**Adar – Double-stranded RNA-specific adenosine deaminase in Mus musculus**

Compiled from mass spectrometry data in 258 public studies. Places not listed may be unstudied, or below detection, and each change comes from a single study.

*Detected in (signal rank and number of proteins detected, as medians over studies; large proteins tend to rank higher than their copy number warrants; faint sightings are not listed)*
• cortical GFP-negative cells: no. 380 of 4700 (1 study)
• ML-1 cells: no. 500 of 7000 (1 study)
• pelvis: no. 500 of 6100 (1 study)
• femur: no. 530 of 6200 (1 study)
• liver sinusoidal endothelial cells: no. 570 of 6500 (1 study)
• forearm bone: no. 660 of 6400 (1 study)
• Th17 cells: no. 860 of 6000 (1 study)
• calvaria: no. 940 of 4600 (1 study)
• lymph node T cells: no. 1300 of 7000 (1 study)
• colon epithelium (Mus musculus with Citrobacter rodentium): no. 1300 of 6300 (1 study)
• cortical neurons (Mus musculus with West Nile virus): no. 1200 of 4800 (1 study)
• MutuDC cells: no. 1400 of 6400 (1 study)
• forebrain excitatory neurons: no. 1200 of 4700 (1 study)
• bone marrow-derived macrophages: no. 1500 of 6300 (5 studies, 880 to 3500)
• Hepa 1-6 cells: no. 1700 of 7800 (1 study)
• bone marrow inflammatory monocytes: no. 1700 of 6700 (1 study)
• mIMCD-3 cells: no. 1500 of 5100 (2 studies, 810 to 2100)
• thalamus: no. 1900 of 8800 (1 study)
• fetal liver HSPCs: no. 1400 of 3800 (1 study)
• colon epithelial cells: no. 1900 of 7300 (2 studies)
• Th2 cells: no. 2000 of 7200 (2 studies, 1200 to 2800)
• B cells: no. 1800 of 6000 (3 studies, 610 to 1900)
• tenocytes: no. 2000 of 6200 (1 study)
• T cells: no. 2000 of 6100 (3 studies, 1800 to 2800)
• activated B cells: no. 2300 of 7800 (2 studies, 2100 to 2500)
• spleen B cells: no. 2100 of 5900 (2 studies, 1900 to 2200)
• activated CD4+ T cells: no. 1800 of 4600 (2 studies, 1400 to 2300)
• MIN6 cells: no. 2500 of 8300 (1 study)
• blood myeloid cells: no. 2200 of 6000 (1 study)
• B16-F10 cells: no. 2500 of 7400 (1 study)
• naive CD4+ T cells: no. 1900 of 4200 (2 studies, 1600 to 2100)
• primary neurons: no. 2800 of 9200 (1 study)
• CD4+ T cells: no. 2500 of 7100 (7 studies, 1400 to 4300)
• activated splenocytes: no. 2100 of 5000 (1 study)
• cortical neurons: no. 2300 of 6000 (5 studies, 580 to 3800)
• inhibitory forebrain neurons: no. 1900 of 3800 (1 study)
• preosteoclasts: no. 2300 of 5600 (1 study)
• blastocyst: no. 2300 of 5200 (2 studies, 610 to 3900)
• cerebral cortex: no. 2600 of 6800 (7 studies, 1100 to 4400)
• preCFU-E bone marrow progenitors: no. 2200 of 4400 (1 study)
• spinal cord macrophages: no. 3000 of 8400 (1 study)
• E0771 cells: no. 2600 of 6000 (1 study)
• hepatocytes: no. 2800 of 7100 (2 studies, 2100 to 3500)
• cytotoxic T cells: no. 2700 of 6600 (5 studies, 2200 to 3100)
• RAW264.7 cells: no. 2500 of 5500 (2 studies, 1500 to 3600)
• NSC-34 cells: no. 2700 of 6300 (1 study)
• CD8+ T cells: no. 2900 of 6800 (10 studies, middle half 2300 to 3200)
• preMegE bone marrow progenitors: no. 2300 of 4200 (1 study)
• naive CD8+ T cells: no. 2500 of 4700 (2 studies, 2400 to 2500)
• neocortex: no. 2600 of 5100 (1 study)
• pericytes: no. 2500 of 5000 (1 study)
• BV-2 cells: no. 2800 of 6200 (3 studies, 2200 to 4300)
• prefrontal cortex: no. 2700 of 5600 (4 studies, 2300 to 3100)
• Neuro-2a cells: no. 3100 of 7200 (2 studies, 2600 to 3700)
• immortalized bone marrow-derived macrophages: no. 2600 of 5100 (3 studies, 2100 to 4100)
• spermatogonia: no. 2900 of 5900 (2 studies)
• brain: no. 3100 of 6800 (18 studies, middle half 2700 to 3700)
• ovary: no. 3300 of 7900 (1 study)
• lung tumor: no. 2800 of 5500 (1 study)
• embryonic stem cells: no. 2900 of 6100 (13 studies, middle half 2700 to 3300)
• blood progenitor cells: no. 3400 of 8300 (1 study)
• N9 microglia: no. 3000 of 6300 (1 study)
• pancreatic islets: no. 3600 of 8500 (2 studies, 2400 to 4800)
• lung adenocarcinoma cells: no. 2900 of 5500 (1 study)
• spleen: no. 3400 of 7500 (9 studies, middle half 2000 to 3900)
• cultured hippocampal neurons: no. 2600 of 4400 (1 study)
• liver endothelial cells: no. 2600 of 4100 (1 study)
• peritoneal mast cells: no. 2700 of 4700 (1 study)
• hepatoma cells: no. 3700 of 8600 (1 study)
• small intestine: no. 3200 of 6000 (2 studies, 2000 to 4400)
• intestinal crypts: no. 2600 of 4100 (1 study)
• intestinal epithelial cells: no. 3500 of 7300 (1 study)
• marginal zone B cells: no. 2900 of 4900 (1 study)
• splenic marginal zone B cells: no. 2900 of 4900 (1 study)
• cultured microglia: no. 3500 of 7000 (1 study)
• NIH-3T3 cells: no. 3400 of 6800 (3 studies, 3100 to 4700)
• neural retina: no. 3300 of 6200 (2 studies, 2600 to 4000)
• neuroblastoma tumor: no. 3800 of 8200 (2 studies)
• stomach: no. 3700 of 7700 (2 studies, 2900 to 4500)
• natural killer cells: no. 2900 of 4600 (2 studies, 2800 to 2900)
• hippocampus: no. 3300 of 6300 (8 studies, middle half 3000 to 3900)
• bone marrow: no. 3700 of 7600 (2 studies, 3300 to 4200)
• retina: no. 3400 of 6100 (5 studies, 1800 to 3700)
• striatum: no. 3800 of 7800 (3 studies, 2700 to 4400)
• T-cell blasts: no. 2800 of 4100 (1 study)
• Ba/F3 cells: no. 3300 of 5700 (1 study)
• pluripotent stem cells: no. 3700 of 7000 (1 study)
• skin fibroblasts: no. 3200 of 5400 (1 study)
• kidney: no. 4000 of 8200 (3 studies, 2400 to 4900)
• fibroblasts: no. 3500 of 6400 (2 studies, 2700 to 4400)
• retinal progenitor cells: no. 3100 of 4700 (1 study)
• lung: no. 3800 of 7300 (6 studies, 2800 to 5800)
• microglia: no. 3600 of 6300 (5 studies, 1900 to 4300)
• CGR8 cells: no. 3600 of 6000 (1 study)
• podocytes: no. 4000 of 7400 (1 study)
• large intestine: no. 4000 of 7300 (1 study)
• spinal cord neural stem cells: no. 3400 of 5400 (1 study)
• J774A.1 cells: no. 3600 of 5900 (1 study)
• hypothalamus: no. 3900 of 6700 (4 studies, 3800 to 4800)
• hippocampal neurons: no. 4100 of 7300 (2 studies, 3800 to 4300)
• embryonic fibroblasts: no. 4100 of 7300 (8 studies, middle half 3100 to 4500)
• dentate gyrus: no. 3300 of 4700 (1 study)
• midbrain: no. 3400 of 5100 (1 study)
• gastruloids: no. 3400 of 5000 (1 study)
• liver: no. 3900 of 6500 (18 studies, middle half 2700 to 4500)
• kidney glomerulus: no. 4600 of 8800 (1 study)
• thymus: no. 4400 of 7900 (2 studies)
• bEnd.3 cells: no. 3700 of 5600 (1 study)
• colon: no. 4700 of 8800 (3 studies, 4100 to 5400)
• AML cells: no. 3700 of 5600 (1 study)
• testis: no. 4900 of 9600 (2 studies, 4500 to 5300)
• cortical astrocytes: no. 4100 of 6500 (1 study)
• cerebellum: no. 4200 of 6700 (4 studies, 3200 to 4700)
• glomeruli: no. 5000 of 9700 (1 study)
• anterior presomitic mesoderm: no. 4500 of 7500 (1 study)
• posterior presomitic mesoderm: no. 4500 of 7400 (1 study)
• somites: no. 4500 of 7500 (1 study)
• γδT17 cells: no. 4200 of 6100 (1 study)
• pancreatic cancer cells: no. 4600 of 7100 (1 study)
• forebrain: no. 4800 of 7600 (1 study)
• spermatocytes: no. 4800 of 7000 (1 study)
• IMG microglial cells: no. 5000 of 7700 (2 studies, 4700 to 5400)

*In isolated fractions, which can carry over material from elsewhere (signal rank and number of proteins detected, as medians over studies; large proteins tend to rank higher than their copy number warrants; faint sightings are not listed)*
• forebrain excitatory neurons, nucleus: no. 140 of 2100 (1 study)
• brain, pericentric heterochromatin: no. 330 of 2800 (1 study)
• brain, nucleus: no. 400 of 3100 (1 study)
• bone marrow, cytoplasm: no. 770 of 7300 (1 study)
• bone marrow, membranes: no. 1100 of 8500 (1 study)
• kidney, nuclear extract: no. 1100 of 7200 (1 study)
• liver, nuclear extract: no. 1000 of 6500 (1 study)
• lung, nuclear extract: no. 1200 of 7400 (1 study)
• pluripotent stem cells, chromatin: no. 1200 of 5600 (1 study)
• embryonic stem cells, chromatin: no. 1400 of 7900 (1 study)
• embryonic stem cells, nuclear extract: no. 1000 of 3800 (1 study)
• embryonic stem cells, nucleus: no. 2000 of 6700 (1 study)

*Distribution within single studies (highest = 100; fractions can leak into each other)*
• brain pericentric heterochromatin 100, brain nucleus 99, liver pericentric heterochromatin 1, liver nucleus 1
• brain 100, liver 64, kidney 54
• cortical neurons nucleus 100, cortical oligodendrocytes nucleus 7, cortical microglia nucleus 2
• small intestine 100, spleen 44, brain 44, large intestine 43, down to subcutaneous white adipose tissue 16
• fractions of neural stem cells: nucleus 100, whole 35, cytosol 26

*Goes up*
• LPS + IL-4 stimulation vs naive, in primary B cells from mouse lymph nodes, activated in culture: 2.6× (n=3)
• LPS and IL-4 (24 h) vs naive, in CD19+ B cells sorted from lymph nodes of adult C57BL/6 mice: 2.1× (n=3)
• LPS (10 ng/ml, 24 h) vs untreated, in bone marrow-derived macrophages differentiated in vitro with M-CSF from C57BL/6J mice: 1.9× (n=4)
• DSS colitis day 10 vs healthy, in decellularized extracellular matrix of colon from mice: 2.3× (n=5)
• DSS colitis day 80 vs healthy, in decellularized extracellular matrix of colon from mice: 1.9× (n=5)
• CYLD-deficient vs wild-type, day 4 of reprogramming, in mouse embryonic fibroblasts and early iPSC colonies during reprogramming with Yamanaka factors: 1.9× (n=3)
• Clpp knockout vs control, both with non-targeting siRNA, in immortalized mouse embryonic fibroblasts: 2.1× (n=3)
• Clpp knockout plus Lonp1 knockdown vs control, in immortalized mouse embryonic fibroblasts: 1.6× (n=3)
• 72 h of epiblast-like cell induction vs untreated, in mouse embryonic stem cells (E14TG2a) differentiated towards epiblast-like cells: 1.5× (n=4)
• LPS (24 h) vs untreated, in wild type cells, in immortalized adult-derived mouse microglial (IMG) cells: 2.4× (n=3)
• LPS (24 h) vs untreated, in Kdm5b knockout cells, in immortalized adult-derived mouse microglial (IMG) cells: 2.2× (n=3)
• Pam3CSK4 (100 ng/mL, 6 h) vs untreated, in immortalized bone-marrow-derived macrophages from mice: 2× (n=3)
• extracellular Kdo2-lipid A (1 ng/mL, 24 h) vs untreated, in immortalized bone-marrow-derived macrophages from mice: 1.7× (n=3)
• transfected Kdo2-lipid A (1 ng/mL, 24 h) vs untreated, in immortalized bone-marrow-derived macrophages from mice: 1.7× (n=3)
• Pam3CSK4 priming then transfected Kdo2-lipid A vs untreated, in immortalized bone-marrow-derived macrophages from mice: 1.9× (n=3)
• Pam3CSK4 priming then transfected lipid IVa vs untreated, in immortalized bone-marrow-derived macrophages from mice: 1.7× (n=3)
• LPS (6 h) vs untreated, in immortalized mouse macrophages (wild type): 2.2× (n=3)
• LPS (24 h) vs untreated, in immortalized mouse macrophages (wild type): 2.5× (n=3)
• wild-type Citrobacter rodentium infection vs uninfected, in intestinal epithelial cells isolated from the colon of mice: 1.5× (n=2)
• 4 weeks vs 1 week of age, in kidney of C57BL/6J mice: 2.1× (n=10)
• sepsis-associated acute kidney injury vs sepsis without kidney injury, both 24 h after LPS, in kidney of adult male C57BL/6 mice: 1.9× (n=6)
• Neisseria OMVs (50 µg/mL, 24 h) vs PBS, in mouse macrophages in culture: 2.2× (n=3)
• LPS (100 ng/ml, 24 h) vs untrained, in macrophages differentiated in culture from mouse Hoxb8 progenitors with M-CSF: 3.1× (n=4)
• poly(I:C) (10 µg/ml, 24 h) vs untrained, in macrophages differentiated in culture from mouse Hoxb8 progenitors with M-CSF: 3.1× (n=4)
• CpG vs mock, in MutuDC dendritic cell line from mouse: 1.9× (n=3)
• siRNA knockdown vs negative control siRNA, in cultured NG2-positive pericytes from mouse skin: 1.7× (n=3)
• 24 h 2D culture of primary hepatocytes vs whole liver, in primary hepatocytes isolated from liver of adult male C57BL/6NTac mice and 2D-cultured vs liver of adult male C57BL/6NTac mice: quantified only in Cultured 24 h (n=8)
• IFN-γ and LPS (24 h) vs untreated, in mouse RAW264.7 macrophage cell line: 2.4× (n=3, technical repeats)
• LPS vs untreated, in ROSA control knockout cells, in RAW264.7-Dox-Cas9 mouse macrophage cells with Cas9 induced by doxycycline: 1.9× (n=3)

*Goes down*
• Acly shRNA knockdown vs control, in mouse C3H10T1/2 cells: 2.7× (n=3)
• 2iL to serum/LIF for 1 day vs 2iL, in mouse E14Tg2a embryonic stem cells: 1.5× (n=3)
• 2iL to serum/LIF for 3 days vs 2iL, in mouse E14Tg2a embryonic stem cells: 1.8× (n=3)
• 48 h vs 0 h, in mouse embryonic stem cell-derived gastruloids: 1.6× (n=3)
• early pachytene vs zygotene spermatocytes, in sorted male germ cells from mouse testis: 2.5× (n=3)

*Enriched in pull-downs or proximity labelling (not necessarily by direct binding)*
• Klf2 pull-down vs control pull-down, in nuclear extracts of mouse embryonic stem cells incubated with beads: 3× (n=2, technical repeats)
• TAF3 reader-BASU pull-down vs nuclear BASU alone, in streptavidin pull-downs of nuclear lysates from mouse embryonic stem cells expressing BASU-tagged constructs: 3.5× (n=4)
• wild-type SFPQ pull-down vs empty vector, in co-immunoprecipitations from mouse N2A cells expressing HA-tagged human SFPQ variants or empty vector: 4.1× (n=4)
• altSFPQ pull-down vs empty vector, in co-immunoprecipitations from mouse N2A cells expressing HA-tagged human SFPQ variants or empty vector: 4.1× (n=4)
• NLS-truncated SFPQ pull-down vs empty vector, in co-immunoprecipitations from mouse N2A cells expressing HA-tagged human SFPQ variants or empty vector: 4× (n=4)
• Malat1 fragment 1 pull-down vs control RNA pull-down, in RNA pull-downs from nuclear extract of mouse NSC-34 cells: 2.1× (n=2)
• Malat1 fragment 4 pull-down vs control RNA pull-down, in RNA pull-downs from nuclear extract of mouse NSC-34 cells: 2.2× (n=2)
• Malat1 fragment 8 pull-down vs control RNA pull-down, in RNA pull-downs from nuclear extract of mouse NSC-34 cells: 2.3× (n=2)
• Malat1 fragment 11 pull-down vs control RNA pull-down, in RNA pull-downs from nuclear extract of mouse NSC-34 cells: 2.8× (n=2)
• Biotin-pd7SK pull-down vs scrambled Biotin-scr control, in streptavidin pull-downs with biotinylated RNA oligonucleotides from lysate of mouse NSC-34 cells: 5.2× (n=3)
• poly(A:U) vs poly(U), in nucleic acid affinity pull-downs from lysates of mouse RAW 264.7 macrophages: 1300× (n=4)

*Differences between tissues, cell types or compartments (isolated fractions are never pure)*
• GFP-positive interneurons vs GFP-negative cells, both sham, in Mus musculus: 2.1× lower (n=6)
• oligodendrocyte nuclei vs neuronal nuclei, in Mus musculus nucleus: 13× lower (n=4)
• kidney vs brain, in Mus musculus: 2.6× lower (n=2)
• kidney vs brain, in Mus musculus: 1.9× lower (n=2)
• kidney vs liver, ZT10, in Mus musculus nuclear extract: 4.3× lower (n=3)
• liver vs brain, in Mus musculus: 1.6× lower (n=2)
• nucleus vs whole cell input, in mouse neural stem cells: 2.8× higher (n=4)
• nucleus vs cytosol, in mouse neural stem cells: 3.8× higher (n=4)

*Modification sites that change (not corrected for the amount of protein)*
• Y938 phosphotyrosine (Q99MU3): Fgfr2 lacking exon 18 vs full-length Fgfr2, in mouse NMuMG mammary epithelial cells stably expressing the indicated construct: 1.8× lower (n=3)